**Mouse spleen metabolites 24 hours after cecal ligation and puncture versus sham surgery (negative-mode LC-MS)**

Cecal ligation and puncture (CLP) creates a polymicrobial abdominal infection and is widely used to model sepsis in mice; sham animals undergo the same surgery without cecal injury. All mice received saline and imipenem/cilastatin, and both groups were gavaged with drinking water only at 6 and 18 hours. Spleens were taken after PBS perfusion at 24 hours and analysed by reversed-phase LC-MS in negative ion mode.

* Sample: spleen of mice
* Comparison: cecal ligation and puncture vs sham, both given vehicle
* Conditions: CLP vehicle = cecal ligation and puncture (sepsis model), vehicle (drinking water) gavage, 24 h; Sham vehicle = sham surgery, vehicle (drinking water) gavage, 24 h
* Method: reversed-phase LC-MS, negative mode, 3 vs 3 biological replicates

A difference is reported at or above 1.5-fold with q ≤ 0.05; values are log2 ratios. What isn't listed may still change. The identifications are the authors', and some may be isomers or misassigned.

Of 65 compounds compared, 2 were higher and 1 lower in “CLP vehicle” than in “Sham vehicle”.

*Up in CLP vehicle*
* Itaconic acid: +3.1
* Uracil: +0.8

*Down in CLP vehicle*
* Xanthosine: -1.2

Itaconic acid shows by far the largest rise. It is made by the enzyme IRG1 (ACOD1) in activated macrophages and is a hallmark of inflammatory activation. Uracil is higher and xanthosine lower after CLP.